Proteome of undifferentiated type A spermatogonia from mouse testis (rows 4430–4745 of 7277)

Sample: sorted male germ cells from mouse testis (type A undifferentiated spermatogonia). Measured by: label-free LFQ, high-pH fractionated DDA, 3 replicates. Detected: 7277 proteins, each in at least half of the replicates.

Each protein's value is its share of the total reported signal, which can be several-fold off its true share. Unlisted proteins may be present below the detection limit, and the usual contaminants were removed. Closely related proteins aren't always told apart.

Armc9 (LisH domain-containing protein ARMC9) [Q9D2I5]: 13 ppm; Lmf2 (Lipase maturation factor 2) [Q8C3X8]: 13 ppm; Paxip1 (PAX-interacting protein 1) [Q6NZQ4]: 13 ppm; Msmo1 (Methylsterol monooxygenase 1) [Q9CRA4]: 13 ppm; Nufip1 (FMR1-interacting protein NUFIP1) [Q9QXX8]: 13 ppm; Tprg1l (Tumor protein p63-regulated gene 1-like protein) [Q9DBS2]: 13 ppm; Ano10 (Anoctamin-10) [Q8BH79]: 13 ppm; Gpam (Glycerol-3-phosphate acyltransferase 1, mitochondrial) [Q61586]: 13 ppm; Tbc1d31 (TBC1 domain family member 31) [Q6NXY1]: 13 ppm.
Klhdc2 (Kelch domain-containing protein 2) [Q4G5Y1]: 13 ppm; Hdac3 (Histone deacetylase 3) [O88895]: 13 ppm; Uevld (Ubiquitin-conjugating enzyme E2 variant 3) [Q3U1V6]: 13 ppm; Ing5 (Inhibitor of growth protein 5) [Q9D8Y8]: 13 ppm; As3mt (Arsenite methyltransferase) [Q91WU5]: 13 ppm; Uqcc2 (Ubiquinol-cytochrome c reductase complex assembly factor 2) [Q9CQY6]: 13 ppm; Cox15 (Heme A synthase COX15) [Q8BJ03]: 13 ppm; Ube2a (Ubiquitin-conjugating enzyme E2 A) [Q9Z255]: 13 ppm; Mrgbp (MRG/MORF4L-binding protein) [Q9DAT2]: 13 ppm.
Nfrkb (Nuclear factor related to kappa-B-binding protein) [Q6PIJ4]: 13 ppm; Slc25a15 (Mitochondrial ornithine transporter 1) [Q9WVD5]: 13 ppm; Ppm1a (Protein phosphatase 1A) [P49443]: 13 ppm; Cdc42ep4 (Cdc42 effector protein 4) [Q9JM96]: 13 ppm; Larp4b (La-related protein 4B) [Q6A0A2]: 13 ppm; Mrpl48 (Large ribosomal subunit protein mL48) [Q8JZS9]: 13 ppm; Pctp (Phosphatidylcholine transfer protein) [P53808]: 13 ppm; Atp11c (Phospholipid-transporting ATPase 11C) [Q9QZW0]: 12 ppm; Zfp82 (Zinc finger protein 82) [Q6P9Y7]: 12 ppm.
Prpf18 (Pre-mRNA-splicing factor 18) [Q8BM39]: 12 ppm; Rcor1 (REST corepressor 1) [Q8CFE3]: 12 ppm; Mrpl10 (Large ribosomal subunit protein uL10m) [Q3TBW2]: 12 ppm; Scly (Selenocysteine lyase) [Q9JLI6]: 12 ppm; Hsd17b8 ((3R)-3-hydroxyacyl-CoA dehydrogenase) [P50171]: 12 ppm; Med25 (Mediator of RNA polymerase II transcription subunit 25) [Q8VCB2]: 12 ppm; Polr1f (DNA-directed RNA polymerase I subunit RPA43) [Q78WZ7]: 12 ppm; Med26 (Mediator of RNA polymerase II transcription subunit 26) [Q7TN02]: 12 ppm; Armcx2 (Armadillo repeat-containing X-linked protein 2) [Q6A058]: 12 ppm.
Pgs1 (CDP-diacylglycerol--glycerol-3-phosphate 3-phosphatidyltransferase, mitochondrial) [Q8BHF7]: 12 ppm; Tmem126a (Transmembrane protein 126A) [Q9D8Y1]: 12 ppm; Q8BGC1 (UPF0489 protein C5orf22 homolog): 12 ppm; Dnajc5 (DnaJ homolog subfamily C member 5) [P60904]: 12 ppm; Ptp4a2 (Protein tyrosine phosphatase type IVA 2) [O70274]: 12 ppm; Mink1 (Misshapen-like kinase 1) [Q9JM52]: 12 ppm; Crmp1 (Dihydropyrimidinase-related protein 1) [P97427]: 12 ppm; Dpysl4 (Dihydropyrimidinase-related protein 4) [O35098]: 12 ppm; Zc3hav1 (Zinc finger CCCH-type antiviral protein 1) [Q3UPF5]: 12 ppm.
Cttnbp2nl (CTTNBP2 N-terminal-like protein) [Q99LJ0]: 12 ppm; Leng8 (Leukocyte receptor cluster member 8 homolog) [Q8CBY3]: 12 ppm; Kptn (KICSTOR complex protein kaptin) [Q8VCX6]: 12 ppm; Hectd3 (E3 ubiquitin-protein ligase HECTD3) [Q3U487]: 12 ppm; Parl (Presenilin-associated rhomboid-like protein, mitochondrial) [Q5XJY4]: 12 ppm; Donson (Protein downstream neighbor of Son) [Q9QXP4]: 12 ppm; Dda1 (DET1- and DDB1-associated protein 1) [Q9D9Z5]: 12 ppm; Pick1 (PRKCA-binding protein) [Q62083]: 12 ppm; Lgalsl (Galectin-related protein) [Q8VED9]: 12 ppm.
Rad54l (DNA repair and recombination protein RAD54-like) [P70270]: 12 ppm; Nceh1 (Neutral cholesterol ester hydrolase 1) [Q8BLF1]: 12 ppm; Lactb2 (Endoribonuclease LACTB2) [Q99KR3]: 12 ppm; Rab4b (Ras-related protein Rab-4B) [Q91ZR1]: 12 ppm; Trappc5 (Trafficking protein particle complex subunit 5) [Q9CQA1]: 12 ppm; Magi3 (Membrane-associated guanylate kinase, WW and PDZ domain-containing protein 3) [Q9EQJ9]: 12 ppm; Cdc123 (Translation initiation factor eIF2 assembly protein) [Q8CII2]: 12 ppm; Mpc2 (Mitochondrial pyruvate carrier 2) [Q9D023]: 12 ppm; Dpp9 (Dipeptidyl peptidase 9) [Q8BVG4]: 12 ppm.
Chlsn (Cholesin) [Q9CXL3]: 12 ppm; Dhtkd1 (2-oxoadipate dehydrogenase complex component E1) [A2ATU0]: 12 ppm; Nudt16 (U8 snoRNA-decapping enzyme) [Q6P3D0]: 12 ppm; Isca2 (Iron-sulfur cluster assembly 2 homolog, mitochondrial) [Q9DCB8]: 12 ppm; Chm (Rab proteins geranylgeranyltransferase component A 1) [Q9QXG2]: 12 ppm; Snip1 (Smad nuclear-interacting protein 1) [Q8BIZ6]: 12 ppm; Ncoa2 (Nuclear receptor coactivator 2) [Q61026]: 12 ppm; Atp2c1 (Calcium-transporting ATPase type 2C member 1) [Q80XR2]: 12 ppm; Lonrf3 (LON peptidase N-terminal domain and RING finger protein 3) [Q9D4H7]: 12 ppm.
Dnttip1 (Deoxynucleotidyltransferase terminal-interacting protein 1) [Q99LB0]: 12 ppm; Yeats2 (YEATS domain-containing protein 2) [Q3TUF7]: 12 ppm; Gmpr2 (GMP reductase 2) [Q99L27]: 12 ppm; Rbm15b (Putative RNA-binding protein 15B) [Q6PHZ5]: 12 ppm; Ncor1 (Nuclear receptor corepressor 1) [Q60974]: 12 ppm; Lrch3 (DISP complex protein LRCH3) [Q8BVU0]: 12 ppm; Rras2 (Ras-related protein R-Ras2) [P62071]: 12 ppm; Rimoc1 (RAB7A-interacting MON1-CCZ1 complex subunit 1) [Q8BR90]: 12 ppm; Mtmr6 (Phosphatidylinositol-3,5-bisphosphate 3-phosphatase MTMR6) [Q8VE11]: 12 ppm.
Mrps24 (Small ribosomal subunit protein uS3m) [Q9CQV5]: 12 ppm; Itch (E3 ubiquitin-protein ligase Itchy) [Q8C863]: 12 ppm; Ulk4 (Serine/threonine-protein kinase ULK4) [Q3V129]: 12 ppm; Syce2 (Synaptonemal complex central element protein 2) [Q505B8]: 12 ppm; Epc2 (Enhancer of polycomb homolog 2) [Q8C0I4]: 12 ppm; Ehbp1 (EH domain-binding protein 1) [Q69ZW3]: 12 ppm; Terf2 (Telomeric repeat-binding factor 2) [O35144]: 12 ppm; Csnk1e (Casein kinase I isoform epsilon) [Q9JMK2]: 12 ppm; Uxt (Protein UXT) [Q9WTZ0]: 12 ppm.
Dhrs13 (Dehydrogenase/reductase SDR family member 13) [Q5SS80]: 12 ppm; Stk11 (Serine/threonine-protein kinase STK11) [Q9WTK7]: 12 ppm; Rabif (Guanine nucleotide exchange factor MSS4) [Q91X96]: 12 ppm; Eif4e2 (Eukaryotic translation initiation factor 4E type 2) [Q8BMB3]: 12 ppm; Spats2l (SPATS2-like protein) [Q91WJ7]: 12 ppm; Rufy3 (Protein RUFY3) [Q9D394]: 12 ppm; Dctn5 (Dynactin subunit 5) [Q9QZB9]: 12 ppm; Mrps28 (Small ribosomal subunit protein bS1m) [Q9CY16]: 12 ppm; Gpatch8 (G patch domain-containing protein 8) [A2A6A1]: 12 ppm.
Bag3 (BAG family molecular chaperone regulator 3) [Q9JLV1]: 12 ppm; Rybp (RING1 and YY1-binding protein) [Q8CCI5]: 12 ppm; Ndrg2 (Protein NDRG2) [Q9QYG0]: 12 ppm; Nbea (Neurobeachin) [Q9EPN1]: 12 ppm; Tbc1d9b (TBC1 domain family member 9B) [Q5SVR0]: 12 ppm; Dgke (Diacylglycerol kinase epsilon) [Q9R1C6]: 12 ppm; Inpp1 (Inositol polyphosphate 1-phosphatase) [P49442]: 12 ppm; Mrps16 (Small ribosomal subunit protein bS16m) [Q9CPX7]: 12 ppm; Septin8 (Septin-8) [Q8CHH9]: 12 ppm.
Ttll13 (Tubulin polyglutamylase TTLL13) [A4Q9F6]: 12 ppm; Sac3d1 (SAC3 domain-containing protein 1) [A6H687]: 12 ppm; Mapre3 (Microtubule-associated protein RP/EB family member 3) [Q6PER3]: 12 ppm; Ubn2 (Ubinuclein-2) [Q80WC1]: 12 ppm; Spryd7 (SPRY domain-containing protein 7) [Q3TFQ1]: 12 ppm; Hist2h2aa1/H2ac20 (Histone H2A type 2-A) [Q6GSS7]: 12 ppm; Lpcat2 (Lysophosphatidylcholine acyltransferase 2) [Q8BYI6]: 12 ppm; Ormdl3 (ORM1-like protein 3) [Q9CPZ6]: 12 ppm; Srfbp1 (Serum response factor-binding protein 1) [Q9CZ91]: 12 ppm.
Lemd2 (LEM domain-containing protein 2) [Q6DVA0]: 12 ppm; Ube2r2 (Ubiquitin-conjugating enzyme E2 R2) [Q6ZWZ2]: 12 ppm; Ccdc90b (Coiled-coil domain-containing protein 90B, mitochondrial) [Q8C3X2]: 12 ppm; Vps37c (Vacuolar protein sorting-associated protein 37C) [Q8R105]: 12 ppm; Entpd4 (Ectonucleoside triphosphate diphosphohydrolase 4) [Q9DBT4]: 12 ppm; Dnajc1 (DnaJ homolog subfamily C member 1) [Q61712]: 12 ppm; Krt8 (Keratin, type II cytoskeletal 8) [P11679]: 12 ppm; Rbm4 (RNA-binding protein 4) [Q8C7Q4]: 12 ppm; Tex9 (Testis-expressed protein 9) [Q9D845]: 12 ppm.
Ica1 (Islet cell autoantigen 1) [P97411]: 12 ppm; Man2b2 (Epididymis-specific alpha-mannosidase) [O54782]: 12 ppm; Bltp3b (Bridge-like lipid transfer protein family member 3B) [A2RSJ4]: 11 ppm; Diaph3 (Protein diaphanous homolog 3) [Q9Z207]: 11 ppm; Ferry3 (FERRY endosomal RAB5 effector complex subunit 3) [Q91YN0]: 11 ppm; Prmt6 (Protein arginine N-methyltransferase 6) [Q6NZB1]: 11 ppm; Yy1 (Transcriptional repressor protein YY1) [Q00899]: 11 ppm; Ccna2 (Cyclin-A2) [P51943]: 11 ppm; Bod1 (Biorientation of chromosomes in cell division protein 1) [Q5SQY2]: 11 ppm.
Pacrgl (PACRG-like protein) [Q9D3X5]: 11 ppm; Cbll1 (E3 ubiquitin-protein ligase Hakai) [Q9JIY2]: 11 ppm; Lztr1 (Leucine-zipper-like transcriptional regulator 1) [Q9CQ33]: 11 ppm; Helb (DNA helicase B) [Q6NVF4]: 11 ppm; Klhl10 (Kelch-like protein 10) [Q9D5V2]: 11 ppm; Sdr39u1 (Epimerase family protein SDR39U1) [Q5M8N4]: 11 ppm; Aasdhppt (L-aminoadipate-semialdehyde dehydrogenase-phosphopantetheinyl transferase) [Q9CQF6]: 11 ppm; Prxl2b (Prostamide/prostaglandin F synthase) [Q9DB60]: 11 ppm; Smg5 (Nonsense-mediated mRNA decay factor SMG5) [Q6ZPY2]: 11 ppm.
Mcm10 (Protein MCM10 homolog) [Q0VBD2]: 11 ppm; Vma12 (Vacuolar ATPase assembly protein VMA12) [Q5SYH2]: 11 ppm; Rhpn2 (Rhophilin-2) [Q8BWR8]: 11 ppm; Cox10 (Protoheme IX farnesyltransferase, mitochondrial) [Q8CFY5]: 11 ppm; Tacc2 (Transforming acidic coiled-coil-containing protein 2) [Q9JJG0]: 11 ppm; Commd6 (COMM domain-containing protein 6) [Q3V4B5]: 11 ppm; Rxrb (Retinoic acid receptor RXR-beta) [P28704]: 11 ppm; Rab23 (Ras-related protein Rab-23) [P35288]: 11 ppm; Fgfr1op2 (FGFR1 oncogene partner 2 homolog) [Q9CRA9]: 11 ppm.
Zzef1 (Zinc finger ZZ-type and EF-hand domain-containing protein 1) [Q5SSH7]: 11 ppm; Arl2 (ADP-ribosylation factor-like protein 2) [Q9D0J4]: 11 ppm; Prkrip1 (PRKR-interacting protein 1) [Q9CWV6]: 11 ppm; Snupn (Snurportin-1) [Q80W37]: 11 ppm; Atxn3 (Ataxin-3) [Q9CVD2]: 11 ppm; Mapda (N6-Methyl-AMP deaminase) [Q80SY6]: 11 ppm; Tango2 (Transport and Golgi organization 2 homolog) [P54797]: 11 ppm; Reep4 (Receptor expression-enhancing protein 4) [Q8K072]: 11 ppm; Rogdi (Protein rogdi homolog) [Q3TDK6]: 11 ppm.
Taf5l (TAF5-like RNA polymerase II p300/CBP-associated factor-associated factor 65 kDa subunit 5L) [Q91WQ5]: 11 ppm; Urm1 (Ubiquitin-related modifier 1) [Q9D2P4]: 11 ppm; Nfic (Nuclear factor 1 C-type) [P70255]: 11 ppm; Dph2 (2-(3-amino-3-carboxypropyl)histidine synthase subunit 2) [Q9CR25]: 11 ppm; Trim37 (E3 ubiquitin-protein ligase TRIM37) [Q6PCX9]: 11 ppm; Cblb (E3 ubiquitin-protein ligase CBL-B) [Q3TTA7]: 11 ppm; Ift70a1 (Intraflagellar transport protein 70A1) [Q99J38]: 11 ppm; Foxp1 (Forkhead box protein P1) [P58462]: 11 ppm; Pakap (PALM2-AKAP2 fusion protein) [O54931]: 11 ppm.
Prcp (Lysosomal Pro-X carboxypeptidase) [Q7TMR0]: 11 ppm; Prex1 (Phosphatidylinositol 3,4,5-trisphosphate-dependent Rac exchanger 1 protein) [Q69ZK0]: 11 ppm; Uqcc3 (Ubiquinol-cytochrome-c reductase complex assembly factor 3) [Q8K2T4]: 11 ppm; Mtfr2 (Mitochondrial fission regulator 2) [Q8VED8]: 11 ppm; Ovca2 (Esterase OVCA2) [Q9D7E3]: 11 ppm; Morf4l2 (Mortality factor 4-like protein 2) [Q9R0Q4]: 11 ppm; Tom1l2 (TOM1-like protein 2) [Q5SRX1]: 11 ppm; Dguok (Deoxyguanosine kinase, mitochondrial) [Q9QX60]: 11 ppm; Nsl1 (Kinetochore-associated protein NSL1 homolog) [Q8K305]: 11 ppm.
Rbks (Ribokinase) [Q8R1Q9]: 11 ppm; Casp9 (Caspase-9) [Q8C3Q9]: 11 ppm; Il16 (Pro-interleukin-16) [O54824]: 11 ppm; Srek1 (Splicing regulatory glutamine/lysine-rich protein 1) [Q8BZX4]: 11 ppm; Rsph3a/Rsph3b (Radial spoke head protein 3 homolog A) [Q3UFY4]: 11 ppm; Luzp1 (Leucine zipper protein 1) [Q8R4U7]: 11 ppm; Cdyl2 (Chromodomain Y-like protein 2) [Q9D5D8]: 11 ppm; Tyw5 (tRNA wybutosine-synthesizing protein 5) [A2RSX7]: 11 ppm; Cd151 (CD151 antigen) [O35566]: 11 ppm.
Chkb (Choline/ethanolamine kinase) [O55229]: 11 ppm; Kifap3 (Kinesin-associated protein 3) [P70188]: 11 ppm; Dbr1 (Lariat debranching enzyme) [Q923B1]: 11 ppm; Pttg1 (Securin) [Q9CQJ7]: 11 ppm; Med28 (Mediator of RNA polymerase II transcription subunit 28) [Q920D3]: 11 ppm; Lipt1 (Lipoyl amidotransferase LIPT1, mitochondrial) [Q8VCM4]: 11 ppm; Zswim8 (Zinc finger SWIM domain-containing protein 8) [Q3UHH1]: 11 ppm; Per1 (Period circadian protein homolog 1) [O35973]: 11 ppm; Dsn1 (Kinetochore-associated protein DSN1 homolog) [Q9CYC5]: 11 ppm.
Fam177a1 (Protein FAM177A1) [Q8BR63]: 11 ppm; Agap3 (Arf-GAP with GTPase, ANK repeat and PH domain-containing protein 3) [Q8VHH5]: 11 ppm; Bcar1 (Breast cancer anti-estrogen resistance protein 1) [Q61140]: 11 ppm; Igf1r (Insulin-like growth factor 1 receptor) [Q60751]: 11 ppm; Znf428 (Zinc finger protein 428) [Q8C1M2]: 11 ppm; Derl1 (Derlin-1) [Q99J56]: 11 ppm; Fam20b (Glycosaminoglycan xylosylkinase) [Q8VCS3]: 11 ppm; Pot1 (Protection of telomeres protein 1) [Q91WC1]: 11 ppm; Cab39l (Calcium-binding protein 39-like) [Q9DB16]: 11 ppm.
Rab3ip (Rab-3A-interacting protein) [Q68EF0]: 11 ppm; Chmp2b (Charged multivesicular body protein 2b) [Q8BJF9]: 11 ppm; Tfcp2 (Alpha-globin transcription factor CP2) [Q9ERA0]: 11 ppm; Wee1 (Wee1-like protein kinase) [P47810]: 11 ppm; Ppp1r12c (Protein phosphatase 1 regulatory subunit 12C) [Q3UMT1]: 11 ppm; Chmp6 (Charged multivesicular body protein 6) [P0C0A3]: 11 ppm; Brpf1 (Peregrin) [B2RRD7]: 11 ppm; Casp6 (Caspase-6) [O08738]: 11 ppm; Phka2 (Phosphorylase b kinase regulatory subunit alpha, liver isoform) [Q8BWJ3]: 11 ppm.
Dmxl1 (DmX-like protein 1) [Q6PNC0]: 11 ppm; Galnt3 (Polypeptide N-acetylgalactosaminyltransferase 3) [P70419]: 11 ppm; Myo7a (Unconventional myosin-VIIa) [P97479]: 11 ppm; Cpap (Centrosomal P4.1-associated protein) [Q569L8]: 11 ppm; Phf10 (PHD finger protein 10) [Q9D8M7]: 11 ppm; Magi1 (Membrane-associated guanylate kinase, WW and PDZ domain-containing protein 1) [Q6RHR9]: 11 ppm; Rbsn (Rabenosyn-5) [Q80Y56]: 11 ppm; Alg9 (Alpha-1,2-mannosyltransferase ALG9) [Q8VDI9]: 11 ppm; Cnpy3 (Protein canopy homolog 3) [Q9DAU1]: 11 ppm.
Minpp1 (Multiple inositol polyphosphate phosphatase 1) [Q9Z2L6]: 11 ppm; Arl6 (ADP-ribosylation factor-like protein 6) [O88848]: 11 ppm; Slc27a3 (Long-chain fatty acid transport protein 3) [O88561]: 11 ppm; Znhit2 (Zinc finger HIT domain-containing protein 2) [Q9QY66]: 11 ppm; Erlec1 (Endoplasmic reticulum lectin 1) [Q8VEH8]: 11 ppm; Ep300 (Histone acetyltransferase p300) [B2RWS6]: 11 ppm; Nsd3 (Histone-lysine N-methyltransferase NSD3) [Q6P2L6]: 11 ppm; Susd2 (Sushi domain-containing protein 2) [Q9DBX3]: 11 ppm; Nr3c1 (Glucocorticoid receptor) [P06537]: 10 ppm.
Commd10 (COMM domain-containing protein 10) [Q8JZY2]: 10 ppm; Rb1 (Retinoblastoma-associated protein) [P13405]: 10 ppm; Mest (Mesoderm-specific transcript protein) [Q07646]: 10 ppm; Usp30 (Ubiquitin carboxyl-terminal hydrolase 30) [Q3UN04]: 10 ppm; Fuca1 (Tissue alpha-L-fucosidase) [Q99LJ1]: 10 ppm; Ipo11 (Importin-11) [Q8K2V6]: 10 ppm; Irak1bp1 (Interleukin-1 receptor-associated kinase 1-binding protein 1) [Q9ESJ7]: 10 ppm; Alkbh6 (Probable RNA/DNA demethylase ALKBH6) [Q8K2U2]: 10 ppm; Rab11fip5 (Rab11 family-interacting protein 5) [Q8R361]: 10 ppm.
Spg21 (Maspardin) [Q9CQC8]: 10 ppm; Grb7 (Growth factor receptor-bound protein 7) [Q03160]: 10 ppm; Mmaa (Methylmalonic aciduria type A homolog, mitochondrial) [Q8C7H1]: 10 ppm; Svip (Small VCP/p97-interacting protein) [Q3UZP4]: 10 ppm; Cnnm3 (Metal transporter CNNM3) [Q32NY4]: 10 ppm; Cnot6l (CCR4-NOT transcription complex subunit 6-like) [Q8VEG6]: 10 ppm; Snrnp27 (U4/U6.U5 small nuclear ribonucleoprotein 27 kDa protein) [Q8K194]: 10 ppm; Pcgf5 (Polycomb group RING finger protein 5) [Q3UK78]: 10 ppm; Exoc6b (Exocyst complex component 6B) [A6H5Z3]: 10 ppm.
Bcl2l13 (Bcl-2-like protein 13) [P59017]: 10 ppm; Polrmt (DNA-directed RNA polymerase, mitochondrial) [Q8BKF1]: 10 ppm; Stk17b (Serine/threonine-protein kinase 17B) [Q8BG48]: 10 ppm; Slc35b2 (Adenosine 3'-phospho 5'-phosphosulfate transporter 1) [Q91ZN5]: 10 ppm; Clca3a1 (Calcium-activated chloride channel regulator 3A-1) [Q9QX15]: 10 ppm; Phf14 (PHD finger protein 14) [Q9D4H9]: 10 ppm; Crtc2 (CREB-regulated transcription coactivator 2) [Q3U182]: 10 ppm; Arnt (Aryl hydrocarbon receptor nuclear translocator) [P53762]: 10 ppm; Clasrp (CLK4-associating serine/arginine rich protein) [Q8CFC7]: 10 ppm.
Anks1a (Ankyrin repeat and SAM domain-containing protein 1A) [P59672]: 10 ppm; Med21 (Mediator of RNA polymerase II transcription subunit 21) [Q9CQ39]: 10 ppm; Rpusd1 (RNA pseudouridylate synthase domain-containing protein 1) [Q8VCZ8]: 10 ppm; Ankrd44 (Serine/threonine-protein phosphatase 6 regulatory ankyrin repeat subunit B) [B2RXR6]: 10 ppm; Sh3d19 (SH3 domain-containing protein 19) [Q91X43]: 10 ppm; Cers2 (Ceramide synthase 2) [Q924Z4]: 10 ppm; Dhx33 (ATP-dependent RNA helicase DHX33) [Q80VY9]: 10 ppm; Plxna1 (Plexin-A1) [P70206]: 10 ppm; Ccdc112 (Coiled-coil domain-containing protein 112) [A0AUP1]: 10 ppm.
Bnc1 (Zinc finger protein basonuclin-1) [O35914]: 10 ppm; Pip4p1 (Type 1 phosphatidylinositol 4,5-bisphosphate 4-phosphatase) [Q3TWL2]: 10 ppm; Mrpl51 (Large ribosomal subunit protein mL51) [Q9CPY1]: 10 ppm; Ift20 (Intraflagellar transport protein 20 homolog) [Q61025]: 10 ppm; Pld6 (Mitochondrial cardiolipin hydrolase) [Q5SWZ9]: 10 ppm; Ggct (Gamma-glutamylcyclotransferase) [Q9D7X8]: 10 ppm; Slc30a9 (Proton-coupled zinc antiporter SLC30A9, mitochondrial) [Q5IRJ6]: 10 ppm; Prkag1 (5'-AMP-activated protein kinase subunit gamma-1) [O54950]: 10 ppm; Usp11 (Ubiquitin carboxyl-terminal hydrolase 11) [Q99K46]: 10 ppm.
Chek2 (Serine/threonine-protein kinase Chk2) [Q9Z265]: 10 ppm; Mbd2 (Methyl-CpG-binding domain protein 2) [Q9Z2E1]: 10 ppm; Polr2f (DNA-directed RNA polymerases I, II, and III subunit RPABC2) [P61219]: 10 ppm; Pik3r3 (Phosphatidylinositol 3-kinase regulatory subunit gamma) [Q64143]: 10 ppm; Kbtbd8 (Kelch repeat and BTB domain-containing protein 8) [Q3UQV5]: 10 ppm; Hmgcr (3-hydroxy-3-methylglutaryl-coenzyme A reductase) [Q01237]: 10 ppm; Tex2 (Testis-expressed protein 2) [Q6ZPJ0]: 10 ppm; Emc4 (ER membrane protein complex subunit 4) [Q9CZX9]: 10 ppm; Rmdn1 (Regulator of microtubule dynamics protein 1) [Q9DCV4]: 10 ppm.
Acd (Adrenocortical dysplasia protein) [Q5EE38]: 10 ppm; Clspn (Claspin) [Q80YR7]: 10 ppm; Mbnl1 (Muscleblind-like protein 1) [Q9JKP5]: 10 ppm; Itgav (Integrin alpha-V) [P43406]: 10 ppm; Trappc1 (Trafficking protein particle complex subunit 1) [Q5NCF2]: 10 ppm; Hook2 (Protein Hook homolog 2) [Q7TMK6]: 10 ppm; Ipo13 (Importin-13) [Q8K0C1]: 10 ppm; Acot8 (Acyl-coenzyme A thioesterase 8) [P58137]: 10 ppm; Irgm1 (Immunity-related GTPase family M protein 1) [Q60766]: 10 ppm.
Synj2bp (Synaptojanin-2-binding protein) [Q9D6K5]: 10 ppm; Rnf216 (E3 ubiquitin-protein ligase RNF216) [P58283]: 10 ppm; Card11 (Caspase recruitment domain-containing protein 11) [Q8CIS0]: 10 ppm; Cdkn1c (Cyclin-dependent kinase inhibitor 1C) [P49919]: 10 ppm; Chuk (Inhibitor of nuclear factor kappa-B kinase subunit alpha) [Q60680]: 10 ppm; Med22 (Mediator of RNA polymerase II transcription subunit 22) [Q62276]: 10 ppm; Q3TEI4 (Uncharacterized protein C15orf39 homolog): 10 ppm; Prepl (Prolyl endopeptidase-like) [Q8C167]: 10 ppm; Ocrl (Inositol polyphosphate 5-phosphatase OCRL) [Q6NVF0]: 10 ppm.
Cavin3 (Caveolae-associated protein 3) [Q91VJ2]: 10 ppm; Piezo2 (Piezo-type mechanosensitive ion channel component 2) [Q8CD54]: 10 ppm; Tada1 (Transcriptional adapter 1) [Q99LM9]: 10 ppm; Slc7a1 (High affinity cationic amino acid transporter 1) [Q09143]: 10 ppm; Maip1 (m-AAA protease-interacting protein 1, mitochondrial) [Q8BHE8]: 10 ppm; Aida (Axin interactor, dorsalization-associated protein) [Q8C4Q6]: 9.9 ppm; Hacl1 (2-hydroxyacyl-CoA lyase 1) [Q9QXE0]: 9.9 ppm; Galns (N-acetylgalactosamine-6-sulfatase) [Q571E4]: 9.9 ppm; Retreg2 (Reticulophagy regulator 2) [Q6NS82]: 9.9 ppm.
Xpo6 (Exportin-6) [Q924Z6]: 9.9 ppm.